Proteome of sucrose-gradient purified mitochondria from Saccharomyces cerevisiae grown on galactose (1 to 285 of 1427)

Mitochondria were isolated from baker's yeast (strain BY4741) grown in galactose medium by spheroplast homogenisation, differential centrifugation and sucrose-gradient purification, then analysed by label-free mass spectrometry. The material pools wild-type mitochondria with mitochondria from a strain lacking YME1, the inner-membrane i-AAA protease that degrades misfolded or unassembled intermembrane-space-facing proteins. Galactose supports both fermentation and respiration, so yeast grown on it carry more mitochondria and respiratory enzymes than glucose-grown cells.

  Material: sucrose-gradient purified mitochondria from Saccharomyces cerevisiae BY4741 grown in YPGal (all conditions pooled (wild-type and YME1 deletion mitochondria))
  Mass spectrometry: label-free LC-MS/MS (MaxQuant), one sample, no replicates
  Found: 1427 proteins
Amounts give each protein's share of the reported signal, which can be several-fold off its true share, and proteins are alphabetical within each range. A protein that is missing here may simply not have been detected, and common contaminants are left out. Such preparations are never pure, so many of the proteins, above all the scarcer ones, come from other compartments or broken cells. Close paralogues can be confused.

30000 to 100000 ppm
Gene name	Protein	Annotated in
ALD4	Potassium-activated aldehyde dehydrogenase, mitochondrial	mitochondrion
ATP1	ATP synthase subunit alpha, mitochondrial	mitochondrion
ATP2	ATP synthase subunit beta, mitochondrial	mitochondrion
HSP60	Heat shock protein 60, mitochondrial	mitochondrion
ILV5	Ketol-acid reductoisomerase, mitochondrial	mitochondrion
POR1	Non-selective voltage-gated ion channel 1	mitochondrion
SSC1	Import motor subunit, mitochondrial	mitochondrion

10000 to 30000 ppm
Gene	Name	Annotated in
ACO1	Aconitate hydratase, mitochondrial	mitochondrion and cytoplasm
CIT1	Citrate synthase, mitochondrial	mitochondrion
COR1	Cytochrome b-c1 complex subunit 1, mitochondrial	mitochondrion
IDP1	Isocitrate dehydrogenase [NADP], mitochondrial	mitochondrion
ILV2	Acetolactate synthase catalytic subunit, mitochondrial	mitochondrion
ILV3	Dihydroxy-acid dehydratase, mitochondrial	mitochondrion
KGD1	2-oxoglutarate dehydrogenase, mitochondrial	mitochondrion
LPD1	Dihydrolipoyl dehydrogenase, mitochondrial	mitochondrion
MDH1	Malate dehydrogenase, mitochondrial	mitochondrion
MIR1	Mitochondrial phosphate carrier protein	mitochondrion
NDE1	External NADH-ubiquinone oxidoreductase 1, mitochondrial	mitochondrion
PDA1	Pyruvate dehydrogenase E1 component subunit alpha, mitochondrial	mitochondrion
PDB1	Pyruvate dehydrogenase E1 component subunit beta, mitochondrial	mitochondrion
PET9	ADP,ATP carrier protein 2	mitochondrion
QCR2	Cytochrome b-c1 complex subunit 2, mitochondrial	mitochondrion

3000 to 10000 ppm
Gene	Name	Annotated in
AAC1	ADP,ATP carrier protein 1	mitochondrion
ABF2	ARS-binding factor 2, mitochondrial	mitochondrion and nucleus
ACH1	Acetyl-CoA hydrolase	cytoplasm
ADH3	Alcohol dehydrogenase 3, mitochondrial	mitochondrion
AIM17	Probable oxidoreductase AIM17	mitochondrion
ALD5	Aldehyde dehydrogenase 5, mitochondrial	mitochondrion
ATP3	ATP synthase subunit gamma, mitochondrial	mitochondrion
ATP4	ATP synthase subunit 4, mitochondrial	mitochondrion
ATP5	ATP synthase subunit 5, mitochondrial	mitochondrion
BAT1	Branched-chain-amino-acid aminotransferase, mitochondrial	mitochondrion
CPR3	Peptidyl-prolyl cis-trans isomerase C, mitochondrial	mitochondrion
DLD1	D-lactate dehydrogenase [cytochrome] 1, mitochondrial	mitochondrion
FUM1	Fumarate hydratase, mitochondrial	mitochondrion and cytoplasm
GUT2	Glycerol-3-phosphate dehydrogenase, mitochondrial	mitochondrion
HSP78	Heat shock protein 78, mitochondrial	mitochondrion
IDH1	Isocitrate dehydrogenase [NAD] subunit 1, mitochondrial	mitochondrion
IDH2	Isocitrate dehydrogenase [NAD] subunit 2, mitochondrial	mitochondrion
ILV1	Threonine dehydratase, mitochondrial	mitochondrion
ILV6	Acetolactate synthase small subunit, mitochondrial	mitochondrion
KGD2	Dihydrolipoyllysine-residue succinyltransferase component of 2-oxoglutarate dehydrogenase complex, mitochondrial	mitochondrion
LAT1	Dihydrolipoyllysine-residue acetyltransferase component of pyruvate dehydrogenase complex, mitochondrial	mitochondrion
LEU4	2-isopropylmalate synthase	cytoplasm and mitochondrion
LSC1	Succinate--CoA ligase [ADP-forming] subunit alpha, mitochondrial	mitochondrion
LSC2	Succinate--CoA ligase [ADP-forming] subunit beta, mitochondrial	mitochondrion
LYS12	Homoisocitrate dehydrogenase, mitochondrial	mitochondrion
MCR1	NADH-cytochrome b5 reductase 2	mitochondrion
MIS1	C-1-tetrahydrofolate synthase, mitochondrial	mitochondrion
MMF1	Protein MMF1, mitochondrial	mitochondrion
NDI1	Rotenone-insensitive NADH-ubiquinone oxidoreductase, mitochondrial	mitochondrion
PRX1	Peroxiredoxin PRX1, mitochondrial	mitochondrion
PUT2	Delta-1-pyrroline-5-carboxylate dehydrogenase, mitochondrial	mitochondrion
SDH1	Succinate dehydrogenase [ubiquinone] flavoprotein subunit, mitochondrial	mitochondrion
SHM1	Serine hydroxymethyltransferase, mitochondrial	mitochondrion
SOD2	Superoxide dismutase [Mn], mitochondrial	mitochondrion
TUF1	Elongation factor Tu, mitochondrial	mitochondrion

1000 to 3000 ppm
Gene	Name	Annotated in
ACO2	Homocitrate dehydratase, mitochondrial	mitochondrion
AIM45	Probable electron transfer flavoprotein subunit alpha, mitochondrial	mitochondrion
AIM9	Altered inheritance of mitochondria protein 9, mitochondrial	mitochondrion
ALO1	D-arabinono-1,4-lactone oxidase	mitochondrion
ALT1	Alanine aminotransferase, mitochondrial	mitochondrion
APE2	Aminopeptidase 2, mitochondrial	periplasm and cytoplasm
ATP17	ATP synthase subunit f, mitochondrial	mitochondrion
ATP20	ATP synthase subunit g, mitochondrial	mitochondrion
ATP7	ATP synthase subunit d, mitochondrial	mitochondrion
CBP3	Protein CBP3, mitochondrial	mitochondrion
CCP1	Cytochrome c peroxidase, mitochondrial	mitochondrion
CIR2	Probable electron transfer flavoprotein-ubiquinone oxidoreductase, mitochondrial	mitochondrion
COX2	Cytochrome c oxidase subunit 2	mitochondrion
COX4	Cytochrome c oxidase subunit 4, mitochondrial	mitochondrion
COX6	Cytochrome c oxidase subunit 6, mitochondrial	mitochondrion
CYM1	Presequence protease, mitochondrial	mitochondrion
CYT1	Cytochrome c1, heme protein, mitochondrial	mitochondrion
DLD2	D-2-hydroxyglutarate--pyruvate transhydrogenase DLD2	mitochondrion
ETR1	Enoyl-[acyl-carrier-protein] reductase, mitochondrial	mitochondrion
FSF1	Sideroflexin FSF1	mitochondrion
GGC1	Mitochondrial GTP/GDP carrier protein 1	mitochondrion
HEM1	5-aminolevulinate synthase, mitochondrial	mitochondrion
HEM15	Ferrochelatase, mitochondrial	mitochondrion
HSP10	10 kDa heat shock protein, mitochondrial	mitochondrion
MAE1	NAD-dependent malic enzyme, mitochondrial	mitochondrion
MAM33	Mitochondrial acidic protein MAM33	mitochondrion
MAS1	Mitochondrial-processing peptidase subunit beta	mitochondrion
MAS2	Mitochondrial-processing peptidase subunit alpha	mitochondrion
MDM38	Mitochondrial distribution and morphology protein 38	mitochondrion
MEF1	Elongation factor G, mitochondrial	mitochondrion
MIC26	MICOS subunit MIC26	mitochondrion
MIC60	MICOS complex subunit MIC60	mitochondrion
MRPL3	Large ribosomal subunit protein mL44	mitochondrion
MSC6	Meiotic sister-chromatid recombination protein 6, mitochondrial	mitochondrion
MSS116	ATP-dependent RNA helicase MSS116, mitochondrial	mitochondrion
NFS1	Cysteine desulfurase, mitochondrial	mitochondrion
OAC1	Mitochondrial oxaloacetate transport protein	mitochondrion
OM45	Mitochondrial outer membrane protein OM45	mitochondrion
PAM17	Presequence translocated-associated motor subunit PAM17, mitochondrial	mitochondrion
PHB1	Prohibitin-1	mitochondrion
PHB2	Prohibitin-2	mitochondrion
PIL1	Sphingolipid long chain base-responsive protein PIL1	lipid droplet
PIM1	Lon protease homolog, mitochondrial	mitochondrion
QCR7	Cytochrome b-c1 complex subunit 7, mitochondrial	mitochondrion
QCR8	Cytochrome b-c1 complex subunit 8, mitochondrial	mitochondrion
RCF2	Respiratory supercomplex factor 2, mitochondrial	mitochondrion
RIM1	Single-stranded DNA-binding protein RIM1, mitochondrial	mitochondrion
RIP1	Cytochrome b-c1 complex subunit Rieske, mitochondrial	mitochondrion
RSM23	Small ribosomal subunit protein mS29	mitochondrion
SDH2	Succinate dehydrogenase [ubiquinone] iron-sulfur subunit, mitochondrial	mitochondrion
TIM11	ATP synthase subunit e, mitochondrial	mitochondrion
TIM44	Mitochondrial import inner membrane translocase subunit TIM44	mitochondrion
TIM50	Mitochondrial import inner membrane translocase subunit TIM50	mitochondrion
TOM20	Mitochondrial import receptor subunit TOM20	mitochondrion
TOM40	Mitochondrial import receptor subunit TOM40	mitochondrion
TOM70	Mitochondrial import receptor subunit TOM70	mitochondrion
YHM2	Citrate/oxoglutarate carrier protein	mitochondrion
YLH47	LETM1 domain-containing protein YLH47, mitochondrial	mitochondrion
YME2	Mitochondrial escape protein 2	mitochondrion

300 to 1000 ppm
Symbol	Protein name	Annotated in
AAT2	Aspartate aminotransferase, cytoplasmic	cytoplasm and peroxisome
ACP1	Acyl carrier protein, mitochondrial	mitochondrion
ACT1	Actin	cytoplasm and cytoskeleton
AFG1	Protein AFG1	
AFG3	Mitochondrial inner membrane m-AAA protease component YTA10	mitochondrion
AIM18	Altered inheritance of mitochondria protein 18, mitochondrial	mitochondrion
AIM24	Altered inheritance of mitochondria protein 24, mitochondrial	mitochondrion
AIM41	Altered inheritance of mitochondria protein 41, mitochondrial	mitochondrion
ARG5,6	Protein ARG5,6, mitochondrial	mitochondrion
ARG7	Arginine biosynthesis bifunctional protein ArgJ, mitochondrial	mitochondrion
ATM1	Iron-sulfur clusters transporter ATM1, mitochondrial	mitochondrion
ATP12	Protein ATP12, mitochondrial	mitochondrion
ATP16	ATP synthase subunit delta, mitochondrial	mitochondrion
BNA3	Probable kynurenine--oxoglutarate transaminase BNA3	cytoplasm and mitochondrion
CBP4	Assembly factor CBP4	mitochondrion
CBP6	Cytochrome B pre-mRNA-processing protein 6	mitochondrion
CHA1	Catabolic L-serine/threonine dehydratase	mitochondrion
CIR1	Probable electron transfer flavoprotein subunit beta	mitochondrion
COA1	Cytochrome c oxidase assembly factor 1	mitochondrion
COQ1	Hexaprenyl pyrophosphate synthase, mitochondrial	mitochondrion
COQ11	MIOREX complex component 2	mitochondrion
COQ5	2-methoxy-6-polyprenyl-1,4-benzoquinol methylase, mitochondrial	mitochondrion
COQ6	Ubiquinone biosynthesis monooxygenase COQ6, mitochondrial	mitochondrion
COQ9	Ubiquinone biosynthesis protein COQ9, mitochondrial	mitochondrion
COX1	Cytochrome c oxidase subunit 1	mitochondrion
COX13	Cytochrome c oxidase subunit 13, mitochondrial	mitochondrion
COX15	Heme A synthase COX15	mitochondrion
COX20	Cytochrome c oxidase assembly protein COX20, mitochondrial	mitochondrion
COX5A	Cytochrome c oxidase subunit 5A, mitochondrial	mitochondrion
COX9	Cytochrome c oxidase subunit 9, mitochondrial	mitochondrion
CYB2	L-lactate dehydrogenase (cytochrome)	mitochondrion
CYC1	Cytochrome c isoform 1	mitochondrion
DIC1	Mitochondrial dicarboxylate transporter	mitochondrion
DPM1	Dolichol-phosphate mannosyltransferase	endoplasmic reticulum
EFT1	Elongation factor 2	cytoplasm
EHD3	Small ribosomal subunit protein mS47	mitochondrion
ERG6	Sterol 24-C-methyltransferase ERG6	microsome and mitochondrion
FAA1	Long-chain-fatty-acid--CoA ligase 1	lipid droplet and cell membrane
FIS1	Mitochondrial fission 1 protein	mitochondrion
FMP10	Uncharacterized mitochondrial membrane protein FMP10	mitochondrion
FMP41	Oxaloacetate tautomerase FMP41, mitochondrial	mitochondrion
GAL1	Galactokinase	
GAL2	Galactose transporter	membrane
GAL7	Galactose-1-phosphate uridylyltransferase	
GCV1	Aminomethyltransferase, mitochondrial	mitochondrion
GCV2	Glycine dehydrogenase (decarboxylating), mitochondrial	mitochondrion
GCV3	Glycine cleavage system H protein, mitochondrial	mitochondrion
GLR1	Glutathione reductase	cytoplasm and nucleus
GRS1	Glycine--tRNA ligase 1, mitochondrial	cytoplasm and mitochondrion
HEM14	Protoporphyrinogen oxidase	mitochondrion
HHF1	Histone H4	nucleus and chromosome
HHT1	Histone H3	nucleus and chromosome
HXT7	High-affinity hexose transporter HXT7	membrane
IMG1	Large ribosomal subunit protein bL19m	mitochondrion
IMO32	Probable alcohol acetyltransferase	mitochondrion
INH1	F(1)-ATPase inhibitor IF(1), mitochondrial	mitochondrion
ISD11	Protein ISD11	mitochondrion
KAR2	Endoplasmic reticulum chaperone BiP	endoplasmic reticulum
LAP3	Cysteine proteinase 1, mitochondrial	cytoplasm and mitochondrion
LEU9	2-isopropylmalate synthase 2, mitochondrial	mitochondrion
LSP1	Sphingolipid long chain base-responsive protein LSP1	cytoplasm and cell cortex
LYS4	Homoaconitase, mitochondrial	mitochondrion
MCX1	ATP-dependent clpX-like chaperone, mitochondrial	mitochondrion
MCY1	Putative mitochondrial cysteine synthase	mitochondrion
MDJ1	DnaJ homolog 1, mitochondrial	mitochondrion
MDL1	ATP-dependent permease MDL1, mitochondrial	mitochondrion
MDL2	ATP-dependent permease MDL2, mitochondrial	mitochondrion
MGE1	GrpE protein homolog, mitochondrial	mitochondrion
MGM1	Dynamin-like GTPase MGM1, mitochondrial	mitochondrion
MGM101	Mitochondrial genome maintenance protein MGM101	mitochondrion
MGR1	Mitochondrial inner membrane i-AAA protease supercomplex subunit MGR1	mitochondrion
MHR1	Large ribosomal subunit protein mL67	nucleus and mitochondrion
MIC10	MICOS complex subunit MIC10	mitochondrion
MIC12	MICOS complex subunit MIC12	mitochondrion
MIC27	MICOS complex subunit MIC27	mitochondrion
MNP1	Large ribosomal subunit protein bL12m	mitochondrion
MPC3	Mitochondrial pyruvate carrier 3	mitochondrion
MRP1	Small ribosomal subunit protein mS43	mitochondrion
MRP13	Small ribosomal subunit protein mS27	mitochondrion
MRP20	Large ribosomal subunit protein uL23m	mitochondrion
MRP4	Small ribosomal subunit protein uS2m	mitochondrion
MRP51	Small ribosomal subunit protein bS1m	mitochondrion
MRP7	Large ribosomal subunit protein bL27m	mitochondrion
MRPL13	Large ribosomal subunit protein mL50	mitochondrion
MRPL17	Large ribosomal subunit protein mL46	mitochondrion
MRPL35	Large ribosomal subunit protein mL38	mitochondrion
MRPL4	Large ribosomal subunit protein uL29m	mitochondrion
MRPL40	Large ribosomal subunit protein uL24m	mitochondrion
MRPL6	Large ribosomal subunit protein uL6m	mitochondrion
MRPS17	Small ribosomal subunit protein uS17m	mitochondrion
MRPS28	Small ribosomal subunit protein uS15m	mitochondrion
MRPS35	Small ribosomal subunit protein mS45	mitochondrion
MRPS5	Small ribosomal subunit protein uS5m	mitochondrion
MRPS8	Small ribosomal subunit protein uS8m	mitochondrion
MRPS9	Small ribosomal subunit protein uS9m	mitochondrion
MSS51	Protein MSS51, mitochondrial	mitochondrion
NAM9	Small ribosomal subunit protein uS4m	mitochondrion
NCA2	Nuclear control of ATPase protein 2	mitochondrion
NFU1	NifU-like protein, mitochondrial	mitochondrion
ODC1	Mitochondrial 2-oxodicarboxylate carrier 1	mitochondrion
OMS1	Methyltransferase OMS1, mitochondrial	mitochondrion
OXA1	Mitochondrial inner membrane protein OXA1	mitochondrion
PAM16	Mitochondrial import inner membrane translocase subunit TIM16	mitochondrion
PDI1	Protein disulfide-isomerase	endoplasmic reticulum
PDX1	Pyruvate dehydrogenase complex protein X component, mitochondrial	mitochondrion
PET123	Small ribosomal subunit protein mS26	mitochondrion
PGK1	Phosphoglycerate kinase	cytoplasm and mitochondrion
PSD1	Phosphatidylserine decarboxylase proenzyme 1, mitochondrial	mitochondrion and lipid droplet
PTC5	[Pyruvate dehydrogenase [acetyl-transferring]]-phosphatase 1, mitochondrial	mitochondrion
PTC7	Protein phosphatase 2C homolog 7, mitochondrial	mitochondrion
QCR10	Cytochrome b-c1 complex subunit 10, mitochondrial	mitochondrion
RDL2	Thiosulfate sulfurtransferase RDL2, mitochondrial	mitochondrion
RMD9	RNA-binding protein RMD9, mitochondrial	mitochondrion
RPO41	DNA-directed RNA polymerase, mitochondrial	mitochondrion
RSM10	Small ribosomal subunit protein uS10m	mitochondrion
RSM24	Small ribosomal subunit protein mS35	mitochondrion
RSM25	Small ribosomal subunit protein mS23	mitochondrion
RSM26	Small ribosomal subunit protein mS42	mitochondrion
RSM28	Small ribosomal subunit protein mS46	mitochondrion
SAM50	Sorting assembly machinery 50 kDa subunit	mitochondrion
SCO1	Protein SCO1, mitochondrial	mitochondrion
SDH3	Succinate dehydrogenase [ubiquinone] cytochrome b subunit, mitochondrial	mitochondrion
SDH4	Succinate dehydrogenase [ubiquinone] cytochrome b small subunit, mitochondrial	mitochondrion
SSQ1	Iron-sulfur cluster biogenesis chaperone, mitochondrial	mitochondrion
TCD1	tRNA threonylcarbamoyladenosine dehydratase 1	mitochondrion
TCD2	tRNA threonylcarbamoyladenosine dehydratase 2	mitochondrion
TDH3	Glyceraldehyde-3-phosphate dehydrogenase 3	cytoplasm and mitochondrion
TIM23	Mitochondrial import inner membrane translocase subunit TIM23	mitochondrion
TIM54	Mitochondrial import inner membrane translocase subunit TIM54	mitochondrion
TOM22	Mitochondrial import receptor subunit TOM22	mitochondrion
TOM7	Mitochondrial import receptor subunit TOM7	mitochondrion
TOM71	Protein TOM71	mitochondrion
VAR1	Small ribosomal subunit protein uS3m	mitochondrion
VAS1	Valine--tRNA ligase, mitochondrial	cytoplasm and mitochondrion
VMA1	V-type proton ATPase catalytic subunit A	vacuole
YBR056W	Uncharacterized glycosyl hydrolase YBR056W	mitochondrion
YDR061W	Uncharacterized ABC transporter ATP-binding protein YDR061W	mitochondrion
YHB1	Flavohemoprotein	cytoplasm
YKR070W	Mitochondrial hydrolase YKR070W	mitochondrion
YME1	Mitochondrial inner membrane i-AAA protease supercomplex subunit YME1	mitochondrion
YML6	Large ribosomal subunit protein uL4m	mitochondrion
YMR31	Alpha-ketoglutarate dehydrogenase subunit 4, mitochondrial	mitochondrion
YTA12	Mitochondrial inner membrane m-AAA protease component YTA12	mitochondrion

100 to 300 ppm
Gene	Protein name	Annotated in
AAT1	Aspartate aminotransferase, mitochondrial	mitochondrion
ATP10	Mitochondrial ATPase complex subunit ATP10	mitochondrion
ATP15	ATP synthase subunit epsilon, mitochondrial	mitochondrion
DUG1	Cys-Gly metallodipeptidase DUG1	cytoplasm and mitochondrion
FMP25	Protein FMP25, mitochondrial	mitochondrion
HTB1/HTB2	Histone H2B.1	nucleus and chromosome
ICP55	Intermediate cleaving peptidase 55	nucleus and mitochondrion
MBA1	Inner membrane mitoribosome receptor MBA1, mitochondrial	mitochondrion
MRPL22	Large ribosomal subunit protein uL22m	mitochondrion
MRPL24	Large ribosomal subunit protein bL28m	mitochondrion
MRPL8	Large ribosomal subunit protein bL17m	mitochondrion
MRPL9	Large ribosomal subunit protein uL3m	mitochondrion
MSD1	Aspartate--tRNA ligase, mitochondrial	mitochondrion
MSF1	Phenylalanine--tRNA ligase, mitochondrial	mitochondrion
MST1	Threonine--tRNA ligase, mitochondrial	mitochondrion
NUC1	Mitochondrial nuclease	mitochondrion
PAM18	Mitochondrial import inner membrane translocase subunit TIM14	mitochondrion
PHO88	SRP-independent targeting protein 3	endoplasmic reticulum and mitochondrion
POS5	NADH kinase POS5, mitochondrial	mitochondrion
QCR9	Cytochrome b-c1 complex subunit 9, mitochondrial	mitochondrion
RSM7	Small ribosomal subunit protein uS7m	mitochondrion
SAC1	Phosphatidylinositol-3-phosphatase SAC1	endoplasmic reticulum and Golgi
SPF1	Endoplasmic reticulum transmembrane helix translocase	endoplasmic reticulum
TIF1	ATP-dependent RNA helicase eIF4A	cytoplasm
YBR255C-A	Uncharacterized protein YBR255C-A	membrane
YMC1	Mitochondrial glycine transporter YMC1	mitochondrion

The most abundant proteins are core mitochondrial components: the outer-membrane porin POR1, the ATP synthase alpha and beta subunits, the matrix chaperones SSC1 and HSP60, and enzymes of the TCA cycle, pyruvate dehydrogenase and branched-chain amino acid synthesis. Values are each protein's share of the summed intensity, not absolute amounts.